## mak-1 – Mitogen-activated protein kinase, Neurospora crassa

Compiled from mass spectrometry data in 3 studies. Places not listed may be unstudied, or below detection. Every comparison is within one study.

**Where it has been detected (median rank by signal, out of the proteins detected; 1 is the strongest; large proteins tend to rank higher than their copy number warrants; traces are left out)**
* mycelium  rank 690 of 3600 (1 study)
* cultured cells  rank 670 of 3200 (2 studies, 530 to 800)
* conidia  rank 750 of 3600 (1 study)